# Glycine max LOC100790249 (Dienelactone hydrolase domain-containing protein) [I1LU38]

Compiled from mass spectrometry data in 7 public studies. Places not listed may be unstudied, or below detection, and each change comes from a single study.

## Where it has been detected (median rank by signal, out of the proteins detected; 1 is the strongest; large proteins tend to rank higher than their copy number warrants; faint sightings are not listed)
- root | #360 of 5500 (1 study)
- seed | #570 of 3500 (1 study)
- alternative protein food | #680 of 4300 (1 study)
- leaf (Glycine max with Tetranychus urticae) | #380 of 840 (1 study)
- miso (microbial community with Glycine max) | #470 of 1200 (1 study)
- tempeh (microbial community with Glycine max) | #450 of 1100 (1 study)
- tofu | #570 of 1300 (1 study)
- leaf | #1000 of 1900 (3 studies, 480 to 1300)

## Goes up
- Tetranychus urticae infestation (21 days) vs not infested [leaves of soybean plants (Glycine max)]: 2.2-fold (n=3)